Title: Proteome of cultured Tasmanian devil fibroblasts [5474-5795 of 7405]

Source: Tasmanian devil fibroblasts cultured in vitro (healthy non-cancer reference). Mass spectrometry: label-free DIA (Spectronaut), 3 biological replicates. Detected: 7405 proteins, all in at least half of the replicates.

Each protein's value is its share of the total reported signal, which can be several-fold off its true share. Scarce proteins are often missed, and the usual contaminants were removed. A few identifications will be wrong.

* IL6ST, Interleukin 6 cytokine family signal transducer [G3W9W3] [6.7 ppm]
* WDR89, WD repeat-containing protein 89 [G3VQZ5] [6.7 ppm]
* CDH15, Cadherin 15 [G3WM54] [6.7 ppm]
* PTP4A1, Protein tyrosine phosphatase 4A1 [A0A7N4PQV7] [6.7 ppm]
* TTC21B, Tetratricopeptide repeat domain 21B [G3WF32] [6.7 ppm]
* KPNA5, Importin subunit alpha [G3W1I8] [6.7 ppm]
* ISG20L2, Exonuclease domain-containing protein [G3WTM8] [6.7 ppm]
* SLC39A1, Solute carrier family 39 member 1 [G3WE50] [6.7 ppm]
* GMDS, GDP-mannose 4,6-dehydratase [A0A7N4NWH3] [6.7 ppm]
* WDR47, WD repeat domain 47 [G3WZ22] [6.7 ppm]
* CEBPD, BZIP domain-containing protein [A0A7N4Q1Z5] [6.7 ppm]
* LOC100913944, Schwannomin interacting protein 1 C-terminal domain-containing protein [A0A7N4PU22] [6.7 ppm]
* ENPP6, Ectonucleotide pyrophosphatase/phosphodiesterase 6 [A0A7N4PXT8] [6.7 ppm]
* DTX2, E3 ubiquitin-protein ligase [G3WCK5] [6.7 ppm]
* SHROOM2, Shroom family member 2 [A0A7N4NI78] [6.7 ppm]
* MRPL50, Large ribosomal subunit protein mL50 [G3WFI6] [6.7 ppm]
* RBM33, RNA binding motif protein 33 [A0A7N4V287] [6.7 ppm]
* LOC100931196, AB hydrolase-1 domain-containing protein [G3VS68] [6.7 ppm]
* ANAPC5, Anaphase-promoting complex subunit 5 [G3WVJ3] [6.7 ppm]
* UEVLD, UEV domain-containing protein [A0A7N4PAZ1] [6.7 ppm]
* TGFBRAP1, Transforming growth factor beta receptor associated protein 1 [G3X1U6] [6.7 ppm]
* SHROOM4, Shroom family member 4 [A0A7N4V342] [6.6 ppm]
* RFC1, Replication factor C subunit 1 [G3VTW4] [6.6 ppm]
* SURF6, Surfeit 6 [A0A7N4P933] [6.6 ppm]
* PCIF1, Phosphorylated CTD interacting factor 1 [A0A7N4P9S9] [6.6 ppm]
* MAPRE3, Microtubule associated protein RP/EB family member 3 [G3WE77] [6.6 ppm]
* ZDHHC6, Palmitoyltransferase [A0A7N4NZ04] [6.6 ppm]
* NT5C3A, 5'-nucleotidase [A0A7N4NTU9] [6.6 ppm]
* AURKB, Aurora kinase [G3WHU0] [6.6 ppm]
* CHAMP1, C2H2-type domain-containing protein [A0A7N4NM49] [6.6 ppm]
* MBNL2, Muscleblind like splicing regulator 2 [G3WAU5] [6.6 ppm]
* HACL1, 2-hydroxyacyl-CoA lyase 1 [G3VL38] [6.6 ppm]
* MAP4K3, Mitogen-activated protein kinase kinase kinase kinase 3 [A0A7N4UZD2] [6.6 ppm]
* F2R, Proteinase-activated receptor 1 [G3W599] [6.6 ppm]
* HEATR6, HEAT repeat-containing protein 6 [A0A7N4NKF5] [6.6 ppm]
* RHBDF1, Inactive rhomboid protein [G3W776] [6.6 ppm]
* UTP11, U3 small nucleolar RNA-associated protein 11 [A0A7N4NK47] [6.6 ppm]
* CUTC, Copper homeostasis protein cutC homolog [A0A7N4PV61] [6.6 ppm]
* SLC26A6, Solute carrier family 26 member 6 [G3WFG9] [6.6 ppm]
* BRWD1, Bromo domain-containing protein [G3VI81] [6.6 ppm]
* KIAA0319L, KIAA0319 like [A0A7N4NR45] [6.6 ppm]
* PLEKHB2, PH domain-containing protein [A0A7N4PH21] [6.6 ppm]
* RECQL5, ATP-dependent DNA helicase [G3X0D3] [6.6 ppm]
* ATF7IP, Activating transcription factor 7 interacting protein [G3WYY2] [6.6 ppm]
* USP30, Ubiquitin carboxyl-terminal hydrolase [A0A7N4V5U8] [6.6 ppm]
* PDSS2, Decaprenyl diphosphate synthase subunit 2 [G3WSH3] [6.6 ppm]
* REXO4, RNA exonuclease 4 [G3VU41] [6.6 ppm]
* VRK2, VRK serine/threonine kinase 2 [G3W0L6] [6.6 ppm]
* CHURC1, Protein Churchill [G3WIK8] [6.6 ppm]
* HHIPL1, HHIP like 1 [A0A7N4PXU9] [6.6 ppm]
* SLC36A4, Solute carrier family 36 member 4 [G3W8B1] [6.6 ppm]
* MUL1, RING-type E3 ubiquitin transferase [A0A7N4NK64] [6.6 ppm]
* RPP38, Ribonuclease P/MRP subunit p38 [G3WS91] [6.6 ppm]
* RENBP, N-acylglucosamine 2-epimerase [A0A7N4V475] [6.6 ppm]
* KIF26B, Kinesin family member 26B [A0A7N4PN07] [6.6 ppm]
* NDFIP1, Nedd4 family interacting protein 1 [A0A7N4NYB8] [6.6 ppm]
* DNAJC6, DnaJ heat shock protein family (Hsp40) member C6 [G3WE31] [6.5 ppm]
* ZGPAT, Zinc finger CCCH-type with G patch domain-containing protein [A0A7N4PHV0] [6.5 ppm]
* TRAPPC10, TRAPP II complex TRAPPC10 C-terminal domain-containing protein [A0A7N4NSC9] [6.5 ppm]
* EDRF1, Erythroid differentiation regulatory factor 1 [G3W8T4] [6.5 ppm]
* RC3H1, RING-type E3 ubiquitin transferase [G3W007] [6.5 ppm]
* ANPEP, Aminopeptidase [G3WIS7] [6.5 ppm]
* SMC5, Structural maintenance of chromosomes protein 5 [A0A7N4P1V6] [6.5 ppm]
* STX17, Syntaxin 17 [A0A7N4UY37] [6.5 ppm]
* IFNGR1, Interferon gamma receptor 1 [A0A7N4PG72] [6.5 ppm]
* DCAF5, DDB1 and CUL4 associated factor 5 [A0A7N4NJ13] [6.5 ppm]
* PYROXD1, Pyridine nucleotide-disulfide oxidoreductase domain-containing protein 1 [G3WTG1] [6.5 ppm]
* DMAC2L, Distal membrane arm assembly component 2 like [A0A7N4PZJ9] [6.5 ppm]
* ZC3H4, Zinc finger CCCH-type containing 4 [A0A7N4V1G6] [6.5 ppm]
* SAP30, Sin3A associated protein 30 [A0A7N4NN00] [6.5 ppm]
* G3VXC6, Lipid droplet-associated hydrolase [6.5 ppm]
* LOC100918039, tRNA 4-demethylwyosine synthase (AdoMet-dependent) [G3W9G4] [6.5 ppm]
* MB21D2, Mab-21 domain containing 2 [A0A7N4UYR4] [6.5 ppm]
* SNX11, Sorting nexin 11 [A0A7N4PDF0] [6.5 ppm]
* XRCC1, X-ray repair cross complementing 1 [A0A7N4PZD0] [6.5 ppm]
* NEDD1, NEDD1 gamma-tubulin ring complex targeting factor [G3WUA6] [6.5 ppm]
* ADIRF, Adipogenesis regulatory factor [A0A7N4PYR0] [6.5 ppm]
* TBC1D4, TBC1 domain family member 4 [G3X3S4] [6.5 ppm]
* NECTIN3, Nectin cell adhesion molecule 3 [G3WFT5] [6.5 ppm]
* EIF4E2, Eukaryotic translation initiation factor 4E family member 2 [A0A7N4NZ38] [6.5 ppm]
* ANAPC2, Anaphase-promoting complex subunit 2 [A0A7N4NK20] [6.5 ppm]
* TPK1, Thiamine pyrophosphokinase [A0A7N4NMZ2] [6.5 ppm]
* GPN1, GPN-loop GTPase [G3WP65] [6.5 ppm]
* SPATA5L1, Spermatogenesis associated 5 like 1 [G3VTY8] [6.5 ppm]
* ZNF598, RING-type E3 ubiquitin transferase [G3WS82] [6.5 ppm]
* MPDZ, Multiple PDZ domain crumbs cell polarity complex component [A0A7N4NV70] [6.5 ppm]
* PID1, Phosphotyrosine interaction domain containing 1 [A0A7N4PDQ8] [6.4 ppm]
* CEP250, Centrosome-associated protein CEP250 [A0A7N4NXD5] [6.4 ppm]
* KEAP1, Kelch-like ECH-associated protein 1 [A0A7N4V479] [6.4 ppm]
* TSPAN5, Tetraspanin [A0A7N4PG89] [6.4 ppm]
* LOC100924681, SAM domain-containing protein [G3W7T3] [6.4 ppm]
* APLP2, Amyloid beta precursor like protein 2 [G3VZN8] [6.4 ppm]
* SLC23A2, Solute carrier family 23 member 2 [A0A7N4NK94] [6.4 ppm]
* GXYLT2, Glucoside xylosyltransferase 2 [G3WSG8] [6.4 ppm]
* KIAA1217, KIAA1217 [A0A7N4NFU5] [6.4 ppm]
* DICER1, Endoribonuclease Dicer [G3WFC6] [6.4 ppm]
* EHBP1, EH domain binding protein 1 [A0A7N4PWY2] [6.4 ppm]
* HEATR5A, HEAT repeat containing 5A [A0A7N4NRR1] [6.4 ppm]
* PCYOX1L, Prenylcysteine oxidase 1 like [A0A7N4NTU2] [6.4 ppm]
* UBL7, Ubiquitin like 7 [A0A7N4NFK6] [6.4 ppm]
* KIF1A, Kinesin family member 1A [A0A7N4PMR1] [6.4 ppm]
* STAU2, Staufen double-stranded RNA binding protein 2 [G3WFA2] [6.4 ppm]
* LOC100923652, Interleukin-1 [A0A7N4V4X6] [6.4 ppm]
* AASS, Aminoadipate-semialdehyde synthase [A0A7N4Q0Q9] [6.4 ppm]
* SMG7, Nonsense-mediated mRNA decay factor [A0A7N4UX13] [6.4 ppm]
* PNISR, PNN interacting serine and arginine rich protein [G3WFX2] [6.4 ppm]
* GFER, Sulfhydryl oxidase [A0A7N4NXP3] [6.4 ppm]
* PLXNB2, Plexin B2 [G3W8L6] [6.4 ppm]
* CHCHD1, CHCH domain-containing protein [A0A7N4NUV8] [6.4 ppm]
* A0A7N4UZ40, GB1/RHD3-type G domain-containing protein [6.4 ppm]
* FLRT3, Fibronectin leucine rich transmembrane protein 3 [A0A7N4V6C8] [6.4 ppm]
* EFCAB14, EF-hand calcium binding domain 14 [A0A7N4PT52] [6.4 ppm]
* CLEC11A, C-type lectin domain containing 11A [A0A7N4NTM5] [6.4 ppm]
* MAPKAP1, Target of rapamycin complex 2 subunit MAPKAP1 [A0A7N4P4S0] [6.4 ppm]
* DENND2B, DENN domain containing 2B [A0A7N4NH63] [6.4 ppm]
* ARVCF, ARVCF delta catenin family member [A0A7N4NLT4] [6.4 ppm]
* SKA2, Spindle and kinetochore-associated protein 2 [A0A7N4NY75] [6.4 ppm]
* ADGRL2, Adhesion G protein-coupled receptor L2 [G3WVR0] [6.4 ppm]
* SPRYD3, SPRY domain containing 3 [G3VG19] [6.4 ppm]
* BCKDHB, Branched chain keto acid dehydrogenase E1 subunit beta [G3WU21] [6.4 ppm]
* CEP41, Centrosomal protein 41 [A0A7N4NPA6] [6.3 ppm]
* WRAP53, WD repeat containing antisense to TP53 [G3WRR1] [6.3 ppm]
* A0A7N4NXP7, Exoribonuclease phosphorolytic domain-containing protein [6.3 ppm]
* DOLK, dolichol kinase [G3X3R8] [6.3 ppm]
* ZNF330, Zinc finger protein 330 [A0A7N4V7R3] [6.3 ppm]
* MEAF6, Chromatin modification-related protein MEAF6 [G3WES0] [6.3 ppm]
* PLGRKT, Plasminogen receptor with a C-terminal lysine [G3VFL9] [6.3 ppm]
* USP40, USP domain-containing protein [G3VRU1] [6.3 ppm]
* ROR2, Receptor tyrosine kinase like orphan receptor 2 [A0A7N4P3Q4] [6.3 ppm]
* MMP13, Matrix metallopeptidase 13 [G3WPX6] [6.3 ppm]
* A0A7N4P2D4, Latent transforming growth factor beta binding protein 3 [6.3 ppm]
* PXDC1, PX domain containing 1 [A0A7N4PBW2] [6.3 ppm]
* PTGR2, Prostaglandin reductase 2 [A0A7N4NN41] [6.3 ppm]
* RNF41, E3 ubiquitin-protein ligase NRDP1 [G3VIL7] [6.3 ppm]
* RNF40, E3 ubiquitin protein ligase [G3W7I1] [6.3 ppm]
* CDCP1, CUB domain containing protein 1 [G3VSQ2] [6.3 ppm]
* NDUFAF5, NADH:ubiquinone oxidoreductase complex assembly factor 5 [G3WSA5] [6.3 ppm]
* CDK5RAP2, Uncharacterized protein [G3WUN7] [6.3 ppm]
* GALC, Galactocerebrosidase [A0A7N4PBJ4] [6.3 ppm]
* GRK5, G protein-coupled receptor kinase [G3WK26] [6.3 ppm]
* RARA, Retinoic acid receptor alpha [A0A7N4PCW9] [6.3 ppm]
* SFSWAP, Splicing factor SWAP [A0A7N4PJC7] [6.2 ppm]
* LOC100914430, EF-hand domain-containing protein [A0A7N4P6K3] [6.2 ppm]
* RSRC2, Arginine and serine rich coiled-coil 2 [A0A7N4PIG0] [6.2 ppm]
* FZD1, Frizzled class receptor 1 [A0A7N4NIA5] [6.2 ppm]
* MLST8, Target of rapamycin complex subunit LST8 [G3WWQ2] [6.2 ppm]
* OTUB2, ubiquitinyl hydrolase 1 [A0A7N4PG64] [6.2 ppm]
* CDH3, Cadherin domain-containing protein [G3W9K9] [6.2 ppm]
* ARHGAP31, Rho GTPase activating protein 31 [A0A7N4P6G7] [6.2 ppm]
* IFT22, Intraflagellar transport 22 [A0A7N4P0Y4] [6.2 ppm]
* PTCD1, Pentatricopeptide repeat domain 1 [G3WD01] [6.2 ppm]
* OSGEPL1, N(6)-L-threonylcarbamoyladenine synthase [A0A7N4NXV3] [6.2 ppm]
* PITPNM2, Phosphatidylinositol transfer protein membrane associated 2 [G3WL80] [6.2 ppm]
* ARHGAP12, Rho GTPase activating protein 12 [G3W0T9] [6.2 ppm]
* TAP1, ABC-type antigen peptide transporter [A0A7N4NSR7] [6.2 ppm]
* USP16, Ubiquitin carboxyl-terminal hydrolase 16 [G3WCE9] [6.2 ppm]
* APOB, Apolipoprotein B [A0A7N4NWJ3] [6.2 ppm]
* ANK2, Ankyrin 2 [A0A7N4PU39] [6.2 ppm]
* MOCS3, Adenylyltransferase and sulfurtransferase MOCS3 [G3X383] [6.2 ppm]
* HMG20A, High mobility group 20A [G3WG63] [6.2 ppm]
* STEAP3, STEAP3 metalloreductase [A0A7N4PFC4] [6.2 ppm]
* PXMP4, Peroxisomal membrane protein 4 [A0A7N4V1P3] [6.2 ppm]
* PIP4P2, Phosphatidylinositol-4,5-bisphosphate 4-phosphatase [A0A7N4PWY0] [6.2 ppm]
* DCK, Deoxycytidine kinase [G3X2G4] [6.2 ppm]
* SP1, Sp1 transcription factor [A0A7N4P691] [6.2 ppm]
* TACC2, Transforming acidic coiled-coil-containing protein C-terminal domain-containing protein [G3WDZ6] [6.2 ppm]
* PHKA1, Phosphorylase b kinase regulatory subunit [G3W039] [6.2 ppm]
* PI4KB, Phosphatidylinositol 4-kinase beta [G3WMQ8] [6.2 ppm]
* TRMT61A, tRNA (adenine(58)-N(1))-methyltransferase catalytic subunit TRMT61A [A0A7N4P308] [6.1 ppm]
* PHF10, PHD finger protein 10 [A0A7N4PR67] [6.1 ppm]
* FAM117B, Family with sequence similarity 117 member B [G3W278] [6.1 ppm]
* SRFBP1, Serum response factor-binding protein 1 [A0A7N4PH01] [6.1 ppm]
* MCUR1, Mitochondrial calcium uniporter regulator 1 [A0A7N4NVQ5] [6.1 ppm]
* UHRF1, E3 ubiquitin-protein ligase UHRF [G3VAX7] [6.1 ppm]
* NDEL1, NudE neurodevelopment protein 1 like 1 [A0A7N4NG82] [6.1 ppm]
* GFM2, Ribosome-releasing factor 2, mitochondrial [G3WZ89] [6.1 ppm]
* H6PD, Hexose-6-phosphate dehydrogenase/glucose 1-dehydrogenase [A0A7N4NIP5] [6.1 ppm]
* LMBRD1, LMBR1 domain containing 1 [A0A7N4PD26] [6.1 ppm]
* LOC100917936, Selenoprotein N [A0A7N4PSU7] [6.1 ppm]
* MSANTD2, Myb/SANT DNA binding domain containing 2 [A0A7N4PKK1] [6.1 ppm]
* EXOC6, Exocyst complex component [A0A7N4PXJ7] [6.1 ppm]
* HDAC7, Histone deacetylase [A0A7N4Q195] [6.1 ppm]
* CTNND2, Catenin delta 2 [A0A7N4PUP5] [6.1 ppm]
* MARS2, Methionine--tRNA ligase, mitochondrial [G3X0K4] [6.1 ppm]
* TSC2, TSC complex subunit 2 [G3WTR6] [6.1 ppm]
* TRIM47, Tripartite motif containing 47 [A0A7N4V2C2] [6.1 ppm]
* ITPRIPL2, ITPRIP like 2 [A0A7N4NR71] [6.1 ppm]
* WFS1, Wolframin ER transmembrane glycoprotein [G3WW98] [6.1 ppm]
* GLS2, glutaminase [G3VLF7] [6.1 ppm]
* EHMT2, Euchromatic histone lysine methyltransferase 2 [G3W1Z0] [6.1 ppm]
* LOC100931944, Poly(ADP-ribose) polymerase family member 12 [A0A7N4V451] [6.1 ppm]
* CCM2, PID domain-containing protein [A0A7N4PAQ7] [6.1 ppm]
* ZNF280D, Zinc finger protein 280D [A0A7N4P047] [6.1 ppm]
* HYDIN, HYDIN axonemal central pair apparatus protein [G3VZI4] [6.1 ppm]
* MED13, Mediator of RNA polymerase II transcription subunit 13 [A0A7N4NLV8] [6.1 ppm]
* SYDE1, Synapse defective Rho GTPase homolog 1 [G3W074] [6.1 ppm]
* GADD45GIP1, Large ribosomal subunit protein mL64 [A0A7N4NMY8] [6.1 ppm]
* NRBF2, Nuclear receptor binding factor 2 [G3VQH6] [6.1 ppm]
* BMP2K, BMP2 inducible kinase [G3VY74] [6.1 ppm]
* LOXL2, Lysyl oxidase homolog [A0A7N4PCK7] [6.1 ppm]
* ZFYVE27, Protrudin [G3X0G3] [6.1 ppm]
* MME, Membrane metalloendopeptidase [G3WJZ1] [6.1 ppm]
* AIF1L, EF-hand domain-containing protein [A0A7N4P064] [6.1 ppm]
* MYH2, Myosin heavy chain 2 [G3W5Q5] [6.1 ppm]
* GTPBP6, GTP binding protein 6 (putative) [G3WSD9] [6.1 ppm]
* PLSCR3, Phospholipid scramblase [G3VTV2] [6.1 ppm]
* LRSAM1, Leucine rich repeat and sterile alpha motif containing 1 [A0A7N4NZN3] [6 ppm]
* COP1, COP1 E3 ubiquitin ligase [G3WXF0] [6 ppm]
* DMD, Dystrophin [A0A7N4V7R0] [6 ppm]
* PRKAB1, Protein kinase AMP-activated non-catalytic subunit beta 1 [A0A7N4PEV9] [6 ppm]
* TP53RK, non-specific serine/threonine protein kinase [A0A7N4PD50] [6 ppm]
* TMEM87B, Transmembrane protein 87B [A0A7N4UYY8] [6 ppm]
* SLC20A2, Phosphate transporter [G3X0Q9] [6 ppm]
* CLMN, Calmin [G3WBQ0] [6 ppm]
* RDH14, Retinol dehydrogenase 14 [A0A7N4V559] [6 ppm]
* GABARAPL2, GABA type A receptor associated protein like 2 [A0A7N4P5D3] [6 ppm]
* RALGPS2, Ral GEF with PH domain and SH3 binding motif 2 [G3WTY8] [6 ppm]
* SPG7, SPG7 matrix AAA peptidase subunit, paraplegin [G3WS00] [6 ppm]
* A0A7N4PGZ4, Eukaryotic translation initiation factor 4E nuclear import factor 1 [6 ppm]
* MDFIC, MyoD family inhibitor domain containing [G3X3J8] [6 ppm]
* ZMYND8, Zinc finger MYND-type containing 8 [G3WW66] [6 ppm]
* SDF4, 45 kDa calcium-binding protein [G3W018] [6 ppm]
* SERGEF, Secretion regulating guanine nucleotide exchange factor [A0A7N4V1M8] [6 ppm]
* C2, Complement C2 [A0A7N4P1C1] [6 ppm]
* CBLL1, RING-type E3 ubiquitin transferase [A0A7N4NZ00] [6 ppm]
* PPTC7, Protein phosphatase [A0A7N4PCJ1] [6 ppm]
* UBAC1, Ubiquitin-associated domain-containing protein 1 [A0A7N4PQA6] [6 ppm]
* NOM1, Nucleolar protein with MIF4G domain 1 [G3X0M6] [6 ppm]
* CDK14, Cyclin dependent kinase 14 [A0A7N4P5N5] [6 ppm]
* POU2F1, POU domain protein [G3X2M7] [6 ppm]
* SPART, MIT domain-containing protein [G3WLW7] [6 ppm]
* MORC3, MORC family CW-type zinc finger 3 [G3VRD8] [6 ppm]
* YJU2, Splicing factor YJU2 [G3W9R5] [6 ppm]
* MED6, Mediator of RNA polymerase II transcription subunit 6 [G3X381] [6 ppm]
* ZFP91, ZFP91 zinc finger protein, atypical E3 ubiquitin ligase [A0A7N4PX81] [6 ppm]
* SMAD5, Mothers against decapentaplegic homolog [G3VXD7] [6 ppm]
* THBD, Thrombomodulin [A0A7N4P5B3] [6 ppm]
* ZNF451, Zinc finger protein 451 [G3VJU1] [6 ppm]
* RALGAPA1, Rap-GAP domain-containing protein [A0A7N4NTP9] [6 ppm]
* ATP9B, Phospholipid-transporting ATPase [G3VCH9] [6 ppm]
* DTX3L, E3 ubiquitin-protein ligase [A0A7N4NK33] [6 ppm]
* CRACD, Capping protein inhibiting regulator of actin dynamics [A0A7N4NPR7] [6 ppm]
* IRAK4, Interleukin-1 receptor-associated kinase 4 [G3WNL8] [6 ppm]
* SNIP1, FHA domain-containing protein [G3WFH1] [5.9 ppm]
* PBX1, PBX homeobox 1 [G3WHN8] [5.9 ppm]
* COA8, Cytochrome c oxidase assembly factor 8 [A0A7N4NT58] [5.9 ppm]
* TTYH2, Protein tweety homolog [G3W0G2] [5.9 ppm]
* MED28, Mediator of RNA polymerase II transcription subunit 28 [A0A7N4PHT4] [5.9 ppm]
* VEZT, Vezatin [G3W1H5] [5.9 ppm]
* IP6K1, Kinase [G3WZS4] [5.9 ppm]
* ITGA2, Integrin subunit alpha 2 [A0A7N4PGR9] [5.9 ppm]
* PPP6R1, Protein phosphatase 6 regulatory subunit 1 [G3VMD9] [5.9 ppm]
* FHIP2B, FHF complex subunit HOOK interacting protein 2B [G3X0M9] [5.9 ppm]
* RBMX2, RRM domain-containing protein [G3WV69] [5.9 ppm]
* STXBP4, Syntaxin binding protein 4 [A0A7N4PFM7] [5.9 ppm]
* PARD3, Par-3 family cell polarity regulator [A0A7N4P4J0] [5.9 ppm]
* BOLA3, BolA family member 3 [G3W0I9] [5.9 ppm]
* TGFB1, TGF-beta family profile domain-containing protein [A0A7N4Q006] [5.9 ppm]
* KCTD18, Potassium channel tetramerization domain containing 18 [G3WUX5] [5.9 ppm]
* PCMTD1, Protein-L-isoaspartate (D-aspartate) O-methyltransferase domain containing 1 [G3WKX7] [5.9 ppm]
* NANP, N-acetylneuraminic acid phosphatase [A0A7N4PBY5] [5.9 ppm]
* IPO8, Importin 8 [A0A7N4PWH1] [5.9 ppm]
* GK5, Putative glycerol kinase 5 [G3WVF0] [5.9 ppm]
* A0A7N4V1D3, GSKIP domain-containing protein [5.9 ppm]
* COMMD1, COMM domain-containing protein 1 [G3VU15] [5.9 ppm]
* C1GALT1C1, C1GALT1 specific chaperone 1 [A0A7N4NR63] [5.9 ppm]
* SNX30, Sorting nexin family member 30 [G3W4K0] [5.9 ppm]
* SH3BP5, SH3 domain-binding protein 5 [A0A7N4Q0G4] [5.9 ppm]
* GGA2, Golgi associated, gamma adaptin ear containing, ARF binding protein 2 [G3VWV2] [5.9 ppm]
* PLEKHA1, Pleckstrin homology domain containing A1 [A0A7N4PLZ7] [5.9 ppm]
* SH3RF1, RING-type E3 ubiquitin transferase [G3WJE5] [5.9 ppm]
* ADAM19, ADAM metallopeptidase domain 19 [G3WVA7] [5.9 ppm]
* RAB30, RAB30, member RAS oncogene family [G3X0X8] [5.9 ppm]
* TBC1D12, TBC1 domain family member 12 [A0A7N4P8R4] [5.8 ppm]
* PHF8, PHD finger protein 8 [G3VQC5] [5.8 ppm]
* TPD52, Tumor protein D52 [A0A7N4P448] [5.8 ppm]
* NAV3, Neuron navigator 3 [A0A7N4NQ46] [5.8 ppm]
* MRM1, rRNA methyltransferase 1, mitochondrial [A0A7N4PE00] [5.8 ppm]
* LOC100927299, selenide, water dikinase [G3VNZ7] [5.8 ppm]
* LMBRD2, LMBR1 domain containing 2 [G3VS13] [5.8 ppm]
* GSTCD, Glutathione S-transferase C-terminal domain-containing protein [G3VCX6] [5.8 ppm]
* SLC39A14, Solute carrier family 39 member 14 [G3X209] [5.8 ppm]
* CEMIP, Cell migration inducing hyaluronidase 1 [G3W7K8] [5.8 ppm]
* MTFR1, Mitochondrial fission regulator [A0A7N4NVC0] [5.8 ppm]
* MED9, Mediator of RNA polymerase II transcription subunit 9 [G3X0B7] [5.8 ppm]
* TOR2A, Torsin [G3X1K1] [5.8 ppm]
* GINS3, DNA replication complex GINS protein PSF3 [A0A7N4P7I8] [5.8 ppm]
* MAP2K5, Mitogen-activated protein kinase kinase 5 [A0A7N4PXM2] [5.8 ppm]
* RAPGEF2, Rap guanine nucleotide exchange factor 2 [A0A7N4P3B1] [5.8 ppm]
* NIPSNAP3A, NIPSNAP domain-containing protein [A0A7N4NZ52] [5.8 ppm]
* UBL3, Ubiquitin-like protein [A0A7N4V0Q2] [5.8 ppm]
* CDK13, Cyclin dependent kinase 13 [A0A7N4NWZ2] [5.8 ppm]
* TRIM2, RING-type E3 ubiquitin transferase [A0A7N4PTA2] [5.8 ppm]
* AP5M1, AP-5 complex subunit mu-1 [G3WW00] [5.8 ppm]
* NFYA, Nuclear transcription factor Y subunit [A0A7N4NGX1] [5.8 ppm]
* RINT1, RAD50 interactor 1 [G3W4T7] [5.8 ppm]
* ASRGL1, Isoaspartyl peptidase/L-asparaginase [A0A7N4NPG2] [5.8 ppm]
* MACROD1, Mono-ADP ribosylhydrolase 1 [A0A7N4PF18] [5.8 ppm]
* SNAP29, t-SNARE coiled-coil homology domain-containing protein [A0A7N4PJW2] [5.8 ppm]
* LOC100926457, Leucine-rich repeat-containing protein 14 [A0A7N4V0H5] [5.7 ppm]
* KHDRBS3, K Homology domain-containing protein [A0A7N4NH40] [5.7 ppm]
* NEURL4, Neuralized E3 ubiquitin protein ligase 4 [G3VXE1] [5.7 ppm]
* ARHGAP32, Rho GTPase activating protein 32 [A0A7N4PA41] [5.7 ppm]
* UCK1, Uridine-cytidine kinase [A0A7N4PWN8] [5.7 ppm]
* CRYBG3, Beta/gamma crystallin 'Greek key' domain-containing protein [A0A7N4PKZ9] [5.7 ppm]
* ARG2, Arginase [A0A7N4NYQ3] [5.7 ppm]
* RRP36, rRNA biogenesis protein RRP36 [A0A7N4P6B7] [5.7 ppm]
* CHD1L, Chromodomain helicase DNA binding protein 1 like [A0A7N4V7D7] [5.7 ppm]
* SNTA1, Syntrophin alpha 1 [G3WR17] [5.7 ppm]
* SLC6A9, Transporter [G3VWP6] [5.7 ppm]
* RTKN, Rhotekin [A0A7N4PLN2] [5.7 ppm]
* ZHX2, Zinc fingers and homeoboxes 2 [G3WCL7] [5.7 ppm]
* PFKFB3, 6-phosphofructo-2-kinase domain-containing protein [G3WJ62] [5.7 ppm]
* LOC116420621, Cell division cycle associated 3 [A0A7N4NGU8] [5.7 ppm]
* RAD51, DNA repair protein RAD51 homolog [A0A7N4UWW9] [5.7 ppm]
* RBPMS2, RNA binding protein, mRNA processing factor 2 [A0A7N4PEC2] [5.7 ppm]
* MPND, MPN domain containing [G3VAN6] [5.7 ppm]
* DMXL1, Dmx like 1 [A0A7N4V466] [5.7 ppm]
* MYO10, Myosin X [G3W0Q7] [5.7 ppm]
* DDB2, DNA damage-binding protein 2 [G3WXL2] [5.7 ppm]
* KLHL11, Kelch like family member 11 [A0A7N4P119] [5.7 ppm]
* SGF29, SAGA complex associated factor 29 [A0A7N4NHF5] [5.7 ppm]